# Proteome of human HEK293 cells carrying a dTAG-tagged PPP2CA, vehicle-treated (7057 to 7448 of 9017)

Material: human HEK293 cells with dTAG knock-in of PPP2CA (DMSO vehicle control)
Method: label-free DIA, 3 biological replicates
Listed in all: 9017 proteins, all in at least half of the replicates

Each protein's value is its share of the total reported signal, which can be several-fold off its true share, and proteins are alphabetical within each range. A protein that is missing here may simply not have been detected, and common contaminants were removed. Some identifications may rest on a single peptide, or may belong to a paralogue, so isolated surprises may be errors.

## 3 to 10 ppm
AASDH (Beta-alanine-activating enzyme)
ABHD13 (Protein ABHD13)
ABHD5 (1-acylglycerol-3-phosphate O-acyltransferase ABHD5)
ACVR1 (Activin receptor type-1)
ADAM22 (Disintegrin and metalloproteinase domain-containing protein 22)
ADAMTS1 (A disintegrin and metalloproteinase with thrombospondin motifs 1)
ADCY3 (Adenylate cyclase type 3)
AEBP2 (Zinc finger protein AEBP2)
AGFG2 (Arf-GAP domain and FG repeat-containing protein 2)
AGMAT (Guanidino acid hydrolase, mitochondrial)
AHR (Aryl hydrocarbon receptor)
AKTIP (AKT-interacting protein)
ALAS1 (5-aminolevulinate synthase, non-specific, mitochondrial)
ALX3 (Homeobox protein aristaless-like 3)
ANGEL2 (Protein angel homolog 2)
AP5M1 (AP-5 complex subunit mu-1)
APPBP2 (Amyloid protein-binding protein 2)
APPL2 (DCC-interacting protein 13-beta)
ARHGEF11 (Rho guanine nucleotide exchange factor 11)
ARHGEF40 (Rho guanine nucleotide exchange factor 40)
ARL10 (ADP-ribosylation factor-like protein 10)
ARSB (Arylsulfatase B)
ASXL1 (Polycomb group protein ASXL1)
ATG14 (Beclin 1-associated autophagy-related key regulator)
ATN1 (Atrophin-1)
ATP7B (Copper-transporting ATPase 2)
ATP8A1 (Phospholipid-transporting ATPase IA)
ATP9A/ATP9B (Probable phospholipid-transporting ATPase IIA)
ATXN7 (Ataxin-7)
B4GALT4 (Beta-1,4-galactosyltransferase 4)
B4GALT7 (Beta-1,4-galactosyltransferase 7)
BAZ2B (Bromodomain adjacent to zinc finger domain protein 2B)
BBS1 (BBSome complex member BBS1)
BICC1 (Protein bicaudal C homolog 1)
BOK (Bcl-2-related ovarian killer protein)
BRSK2 (Serine/threonine-protein kinase BRSK2)
BTG1 (Protein BTG1)
C12orf4
C16orf72
C1RL (Complement C1r subcomponent-like protein)
C4orf3
C5orf34 (Uncharacterized protein C5orf34)
C6orf47 (Uncharacterized protein C6orf47)
C7orf25 (UPF0415 protein C7orf25)
C9orf40 (Uncharacterized protein C9orf40)
C9orf72 (Guanine nucleotide exchange factor C9orf72)
CADPS2 (Calcium-dependent secretion activator 2)
CARD19 (Caspase recruitment domain-containing protein 19)
CASKIN1/CASKIN2 (Caskin-1)
CASKIN2 (Caskin-2)
CASP10 (Caspase-10)
CASTOR2 (Cytosolic arginine sensor for mTORC1 subunit 2)
CBY1 (Protein chibby homolog 1)
CCDC14 (Coiled-coil domain-containing protein 14)
CCDC28A (Coiled-coil domain-containing protein 28A)
CCDC88C (Protein Daple)
CD70 (CD70 antigen)
CDA (Cytidine deaminase)
CDK10 (Cyclin-dependent kinase 10)
CDKN1A (Cyclin-dependent kinase inhibitor 1)
CDKN3 (Cyclin-dependent kinase inhibitor 3)
CDPF1 (Cysteine-rich DPF motif domain-containing protein 1)
CELSR1 (Cadherin EGF LAG seven-pass G-type receptor 1)
CENPL (Centromere protein L)
CEP112 (Centrosomal protein of 112 kDa)
CIB1 (Calcium and integrin-binding protein 1)
CLASRP (CLK4-associating serine/arginine rich protein)
CLUAP1 (Clusterin-associated protein 1)
CMC4 (Cx9C motif-containing protein 4)
CNK3/IPCEF1/CNKSR3 (CNK3/IPCEF1 fusion protein)
COPRS (Coordinator of PRMT5 and differentiation stimulator)
COQ7 (NADPH-dependent 3-demethoxyubiquinone 3-hydroxylase, mitochondrial)
COX18 (Cytochrome c oxidase assembly protein COX18, mitochondrial)
CPB2 (Carboxypeptidase B2)
CRTC3 (CREB-regulated transcription coactivator 3)
CRYL1 (Lambda-crystallin homolog)
CTBS (Di-N-acetylchitobiase)
CYSTM1 (Cysteine-rich and transmembrane domain-containing protein 1)
CYTH3 (Cytohesin-3)
DCBLD2 (Discoidin, CUB and LCCL domain-containing protein 2)
DCUN1D2 (DCN1-like protein 2)
DCUN1D3 (DCN1-like protein 3)
DDX19B (ATP-dependent RNA helicase DDX19B)
DENND11 (DENN domain-containing protein 11)
DEPDC1 (DEP domain-containing protein 1A)
DEPDC7 (DEP domain-containing protein 7)
DEPTOR (DEP domain-containing mTOR-interacting protein)
DIPK1A (Divergent protein kinase domain 1A)
DLC1 (Rho GTPase-activating protein 7)
DMAC1 (Distal membrane-arm assembly complex protein 1)
DMKN (Dermokine)
DNA2 (DNA replication ATP-dependent helicase/nuclease DNA2)
DNAJC6 (Auxilin)
DOP1A (Protein DOP1A)
DOP1B (Protein DOP1B)
DPP8 (Dipeptidyl peptidase 8)
DTNB (Dystrobrevin beta)
DUSP14 (Dual specificity protein phosphatase 14)
EBAG9 (Receptor-binding cancer antigen expressed on SiSo cells)
ELAPOR2 (Endosome/lysosome-associated apoptosis and autophagy regulator family member 2)
EPG5 (Ectopic P granules protein 5 homolog)
EPHX4 (Epoxide hydrolase 4)
EPN3 (Epsin-3)
ERCC6
FAM204A (Protein FAM204A)
FAM234B (Protein FAM234B)
FAM83B (Protein FAM83B)
FAM83G (Protein FAM83G)
FAM83H (Protein FAM83H)
FAM92A
FAT1 (Protocadherin Fat 1)
FBLIM1 (Filamin-binding LIM protein 1)
FBXL4 (F-box/LRR-repeat protein 4)
FBXW4 (F-box/WD repeat-containing protein 4)
FCHSD2 (F-BAR and double SH3 domains protein 2)
FCSK (L-fucose kinase)
FHIP2B (FHF complex subunit HOOK-interacting protein 2B)
FLRT2 (Leucine-rich repeat transmembrane protein FLRT2)
FLVCR1 (Choline/ethanolamine transporter FLVCR1)
FNDC3B (Fibronectin type III domain-containing protein 3B)
FOXO3B (Forkhead box protein O3B)
FRS2 (Fibroblast growth factor receptor substrate 2)
GALNT16 (Polypeptide N-acetylgalactosaminyltransferase 16)
GATA4 (Transcription factor GATA-4)
GINM1 (Glycoprotein integral membrane protein 1)
GLI2 (Zinc finger protein GLI2)
GLT8D1 (Glycosyltransferase 8 domain-containing protein 1)
GLT8D2 (Glycosyltransferase 8 domain-containing protein 2)
GNB5 (Guanine nucleotide-binding protein subunit beta-5)
GORASP1 (Golgi reassembly-stacking protein 1)
GPATCH2 (G patch domain-containing protein 2)
HGSNAT (Heparan-alpha-glucosaminide N-acetyltransferase)
HOMER2 (Homer protein homolog 2)
HOXA9 (Homeobox protein Hox-A9)
HOXD8 (Homeobox protein Hox-D8)
HPCAL4 (Hippocalcin-like protein 4)
HSPB8 (Heat shock protein beta-8)
IFFO1 (Non-homologous end joining factor IFFO1)
IFNAR1 (Interferon alpha/beta receptor 1)
IGFBP2 (Insulin-like growth factor-binding protein 2)
IL18R1 (Interleukin-18 receptor 1)
IL1RAP (Interleukin-1 receptor accessory protein)
ING2 (Inhibitor of growth protein 2)
ITFG1 (T-cell immunomodulatory protein)
ITGB3BP (Centromere protein R)
ITPRIPL2 (Inositol 1,4,5-trisphosphate receptor-interacting protein-like 2)
JAM3 (Junctional adhesion molecule C)
JMJD7 (Bifunctional peptidase and (3S)-lysyl hydroxylase JMJD7)
KANSL1 (KAT8 regulatory NSL complex subunit 1)
KANSL2 (KAT8 regulatory NSL complex subunit 2)
KBTBD4 (Kelch repeat and BTB domain-containing protein 4)
KCTD20 (BTB/POZ domain-containing protein KCTD20)
KLF13 (Krueppel-like factor 13)
KLHL12 (Kelch-like protein 12)
LACTB (Serine beta-lactamase-like protein LACTB, mitochondrial)
LAMA5 (Laminin subunit alpha-5)
LARP6 (La-related protein 6)
LATS2 (Serine/threonine-protein kinase LATS2)
LCMT2 (tRNA wybutosine-synthesizing protein 4)
LCOR (Ligand-dependent corepressor)
LIMK1 (LIM domain kinase 1)
LIPT2 (Octanoyl-[acyl-carrier-protein]:protein N-octanoyltransferase LIPT2, mitochondrial)
LIX1L (LIX1-like protein)
LMBRD1 (Lysosomal cobalamin transport escort protein LMBD1)
LONRF2 (LON peptidase N-terminal domain and RING finger protein 2)
LRIG1 (Leucine-rich repeats and immunoglobulin-like domains protein 1)
LRIG2 (Leucine-rich repeats and immunoglobulin-like domains protein 2)
LRIG3 (Leucine-rich repeats and immunoglobulin-like domains protein 3)
LRRC42 (Leucine-rich repeat-containing protein 42)
LRRC8D (Volume-regulated anion channel subunit LRRC8D)
LTO1 (Protein LTO1 homolog)
MACIR (Macrophage immunometabolism regulator)
MACO1 (Macoilin)
MAGED4 (Melanoma-associated antigen D4)
MAGI1 (Membrane-associated guanylate kinase, WW and PDZ domain-containing protein 1)
MAN2A2 (Alpha-mannosidase 2x)
MAP2K5 (Dual specificity mitogen-activated protein kinase kinase 5)
MAP4K2 (Mitogen-activated protein kinase kinase kinase kinase 2)
MAP9 (Microtubule-associated protein 9)
MAPK7 (Mitogen-activated protein kinase 7)
MARF1 (Meiosis regulator and mRNA stability factor 1)
MBP (Myelin basic protein)
MCPH1 (Microcephalin)
MECOM (Histone-lysine N-methyltransferase MECOM)
MED13 (Mediator of RNA polymerase II transcription subunit 13)
MED31 (Mediator of RNA polymerase II transcription subunit 31)
MGAT5 (Alpha-1,6-mannosylglycoprotein 6-beta-N-acetylglucosaminyltransferase A)
MICAL2/MICAL3 ([F-actin]-monooxygenase MICAL2)
MIGA1 (Mitoguardin 1)
MIIP (Migration and invasion-inhibitory protein)
MMP24OS (Protein MMP24OS)
MPLKIP (M-phase-specific PLK1-interacting protein)
MREG (Melanoregulin)
MTBP (Mdm2-binding protein)
MTMR8 (Phosphatidylinositol-3,5-bisphosphate 3-phosphatase MTMR8)
MUS81 (Structure-specific endonuclease subunit MUS81)
MXRA8 (Matrix remodeling-associated protein 8)
NAA80 (N-alpha-acetyltransferase 80)
NAT8L (N-acetylaspartate synthetase)
NBEA (Neurobeachin)
NBR1 (Next to BRCA1 gene 1 protein)
NCOA3 (Nuclear receptor coactivator 3)
NDRG4 (Protein NDRG4)
NFIX (Nuclear factor 1 X-type)
NIBAN1 (Protein Niban 1)
NID1 (Nidogen-1)
NOS1AP (Carboxyl-terminal PDZ ligand of neuronal nitric oxide synthase protein)
NOTCH1 (Neurogenic locus notch homolog protein 1)
NPRL3 (GATOR1 complex protein NPRL3)
NRCAM (Neuronal cell adhesion molecule)
NTAQ1 (Protein N-terminal glutamine amidohydrolase)
NYNRIN (Protein NYNRIN)
OSCP1 (Protein OSCP1)
OTUB2 (Ubiquitin thioesterase OTUB2)
P2RX4 (P2X purinoceptor 4)
PABIR1 (PPP2R1A-PPP2R2A-interacting phosphatase regulator 1)
PBX3 (Pre-B-cell leukemia transcription factor 3)
PCGF2 (Polycomb group RING finger protein 2)
PCNX3 (Pecanex-like protein 3)
PDE1B (Dual specificity calcium/calmodulin-dependent 3',5'-cyclic nucleotide phosphodiesterase 1B)
PEAK1 (Inactive tyrosine-protein kinase PEAK1)
PEX10 (Peroxisome biogenesis factor 10)
PGAP1 (GPI inositol-deacylase)
PGGHG (Protein-glucosylgalactosylhydroxylysine glucosidase)
PHACTR2 (Phosphatase and actin regulator 2)
PHF19 (PHD finger protein 19)
PHLPP1 (PH domain leucine-rich repeat-containing protein phosphatase 1)
PHLPP2 (PH domain leucine-rich repeat-containing protein phosphatase 2)
PIGL (N-acetylglucosaminyl-phosphatidylinositol de-N-acetylase)
PLAUR (Urokinase plasminogen activator surface receptor)
PLD2 (Phospholipase D2)
PLEKHA8 (Pleckstrin homology domain-containing family A member 8)
PLEKHO2 (Pleckstrin homology domain-containing family O member 2)
PLK4 (Serine/threonine-protein kinase PLK4)
PLP2 (Proteolipid protein 2)
PNPLA4 (Patatin-like phospholipase domain-containing protein 4)
POC1A (POC1 centriolar protein homolog A)
PPP1R35 (Protein phosphatase 1 regulatory subunit 35)
PRDM15 (PR domain zinc finger protein 15)
PRKAG2 (5'-AMP-activated protein kinase subunit gamma-2)
PRKCZ (Protein kinase C zeta type)
PRKX (cAMP-dependent protein kinase catalytic subunit PRKX)
PRR14 (Proline-rich protein 14)
PRR14L (Protein PRR14L)
PSEN1 (Presenilin-1)
PSMB9 (Proteasome subunit beta type-9)
PSTK (L-seryl-tRNA(Sec) kinase)
PTPRU (Receptor-type tyrosine-protein phosphatase U)
R3HCC1L (Coiled-coil domain-containing protein R3HCC1L)
R3HDM4 (R3H domain-containing protein 4)
RAB43 (Ras-related protein Rab-43)
RAD51B (DNA repair protein RAD51 homolog 2)
RASA3 (Ras GTPase-activating protein 3)
RASSF7 (Ras association domain-containing protein 7)
RBCK1 (RanBP-type and C3HC4-type zinc finger-containing protein 1)
RBKS (Ribokinase)
RBPMS2 (RNA-binding protein with multiple splicing 2)
RELL1 (RELT-like protein 1)
REV1 (DNA repair protein REV1)
RFWD3 (E3 ubiquitin-protein ligase RFWD3)
RFX7 (DNA-binding protein RFX7)
RFXANK (DNA-binding protein RFXANK)
RGP1 (RAB6A-GEF complex partner protein 2)
RMI1 (RecQ-mediated genome instability protein 1)
RNF122 (RING finger protein 122)
RNF167 (E3 ubiquitin-protein ligase RNF167)
RNF8 (E3 ubiquitin-protein ligase RNF8)
RNFT1 (E3 ubiquitin-protein ligase RNFT1)
RPP25 (Ribonuclease P protein subunit p25)
RSAD1 (Radical S-adenosyl methionine domain-containing protein 1, mitochondrial)
RUNX1 (Runt-related transcription factor 1)
RXYLT1 (Ribitol-5-phosphate xylosyltransferase 1)
SALL1 (Sal-like protein 1)
SCD5 (Stearoyl-CoA desaturase 5)
SCYL3 (Protein-associating with the carboxyl-terminal domain of ezrin)
SDHAF4 (Succinate dehydrogenase assembly factor 4, mitochondrial)
SDK1 (Protein sidekick-1)
SELENON (Selenoprotein N)
SEMA4F (Semaphorin-4F)
SENP5 (Sentrin-specific protease 5)
SENP8 (Sentrin-specific protease 8)
SERPINE2 (Glia-derived nexin)
SEZ6L2 (Seizure 6-like protein 2)
SGO1 (Shugoshin 1)
SH3BP2 (SH3 domain-binding protein 2)
SH3GL2 (Endophilin-A1)
SH3RF3 (E3 ubiquitin-protein ligase SH3RF3)
SHROOM2/SHROOM3 (Protein Shroom2)
SIPA1L1 (Signal-induced proliferation-associated 1-like protein 1)
SLC19A2 (Thiamine transporter 1)
SLC25A27 (Mitochondrial uncoupling protein 4)
SLC25A36 (Solute carrier family 25 member 36)
SLC25A44 (Solute carrier family 25 member 44)
SLC35A2 (UDP-galactose translocator)
SLC35F2 (Solute carrier family 35 member F2)
SLC38A7 (Sodium-coupled neutral amino acid transporter 7)
SLC38A9 (Neutral amino acid transporter 9)
SLC43A1 (Large neutral amino acids transporter small subunit 3)
SLC7A6OS (Probable RNA polymerase II nuclear localization protein SLC7A6OS)
SLC9A1 (Sodium/hydrogen exchanger 1)
SMIM26 (Small integral membrane protein 26)
SMPD1 (Sphingomyelin phosphodiesterase)
SMPDL3A (Cyclic GMP-AMP phosphodiesterase SMPDL3A)
SMTN (Smoothelin)
SNAPC1 (snRNA-activating protein complex subunit 1)
SNX24 (Sorting nexin-24)
SNX25 (Sorting nexin-25)
SNX33 (Sorting nexin-33)
SORBS1 (Sorbin and SH3 domain-containing protein 1)
SORL1 (Sortilin-related receptor)
SPHK1 (Sphingosine kinase 1)
SPRYD3 (SPRY domain-containing protein 3)
SREBF2 (Sterol regulatory element-binding protein 2)
SSH2 (Protein phosphatase Slingshot homolog 2)
ST3GAL4 (CMP-N-acetylneuraminate-beta-galactosamide-alpha-2,3-sialyltransferase 4)
STAMBPL1 (AMSH-like protease)
STARD10 (START domain-containing protein 10)
STK19
STON1 (Stonin-1)
STON2 (Stonin-2)
SUMF1 (Formylglycine-generating enzyme)
SWSAP1 (ATPase SWSAP1)
TADA2B (Transcriptional adapter 2-beta)
TAF1A (TATA box-binding protein-associated factor RNA polymerase I subunit A)
TBCK (TBC domain-containing protein kinase-like protein)
TCEA2 (Transcription elongation factor A protein 2)
TCEAL8 (Transcription elongation factor A protein-like 8)
TCEANC2 (Transcription elongation factor A N-terminal and central domain-containing protein 2)
TCHP (Trichoplein keratin filament-binding protein)
TFPT (TCF3 fusion partner)
TGDS (dTDP-D-glucose 4,6-dehydratase)
THAP4 (Peroxynitrite isomerase THAP4)
TIGD2 (Tigger transposable element-derived protein 2)
TLN2 (Talin-2)
TMCO4 (Transmembrane and coiled-coil domain-containing protein 4)
TMEM102 (Transmembrane protein 102)
TMEM120A (Transmembrane protein 120A)
TMEM219 (Insulin-like growth factor-binding protein 3 receptor)
TNK2 (Activated CDC42 kinase 1)
TNKS (Poly [ADP-ribose] polymerase tankyrase-1)
TNRC6C (Trinucleotide repeat-containing gene 6C protein)
TPST2 (Protein-tyrosine sulfotransferase 2)
TRAPPC6A (Trafficking protein particle complex subunit 6A)
TRAPPC9 (Trafficking protein particle complex subunit 9)
TRIM14 (Tripartite motif-containing protein 14)
TRIM2 (Tripartite motif-containing protein 2)
TRIM4 (E3 ubiquitin-protein ligase TRIM4)
TRIM41 (E3 ubiquitin-protein ligase TRIM41)
TRMT44 (Probable tRNA (uracil-O(2)-)-methyltransferase)
TRPT1 (tRNA 2'-phosphotransferase 1)
TSKU (Tsukushi)
TSPAN15 (Tetraspanin-15)
TSPAN7 (Tetraspanin-7)
TSTD2 (Thiosulfate sulfurtransferase/rhodanese-like domain-containing protein 2)
TTC14 (Tetratricopeptide repeat protein 14)
TTC30A
TTC39B (Tetratricopeptide repeat protein 39B)
TUBD1 (Tubulin delta chain)
TUT1 (Speckle targeted PIP5K1A-regulated poly(A) polymerase)
TYK2 (Non-receptor tyrosine-protein kinase TYK2)
UBASH3B (Ubiquitin-associated and SH3 domain-containing protein B)
UNKL (Putative E3 ubiquitin-protein ligase UNKL)
UPF3A (Regulator of nonsense transcripts 3A)
USP42 (Ubiquitin carboxyl-terminal hydrolase 42)
USP54 (Ubiquitin carboxyl-terminal hydrolase 54)
VAMP4 (Vesicle-associated membrane protein 4)
VCPKMT (Protein N-lysine methyltransferase METTL21D)
VEZF1 (Vascular endothelial zinc finger 1)
XPR1 (Solute carrier family 53 member 1)
ZBTB14 (Zinc finger and BTB domain-containing protein 14)
ZBTB44 (Zinc finger and BTB domain-containing protein 44)
ZCRB1 (Zinc finger CCHC-type and RNA-binding motif-containing protein 1)
ZDHHC4 (Palmitoyltransferase ZDHHC4)
ZFTA (Zinc finger translocation-associated protein)
ZHX3 (Zinc fingers and homeoboxes protein 3)
ZNF185 (Zinc finger protein 185)
ZNF268 (Zinc finger protein 268)
ZNF277 (Zinc finger protein 277)
ZNF280B/ZNF280C/ZNF280D (Zinc finger protein 280B)
ZNF316 (Zinc finger protein 316)
ZNF317 (Zinc finger protein 317)
ZNF385A (Zinc finger protein 385A)
ZNF511 (Zinc finger protein 511)
ZNF516 (Zinc finger protein 516)
ZNF589 (Zinc finger protein 589)
ZNF708/ZNF92 (Zinc finger protein 708)
ZNF746 (Zinc finger protein 746)
ZNF770 (Zinc finger protein 770)
ZNF777 (Zinc finger protein 777)
ZNFX1 (NFX1-type zinc finger-containing protein 1)
ZRANB3 (DNA annealing helicase and endonuclease ZRANB3)
ZXDC (Zinc finger protein ZXDC)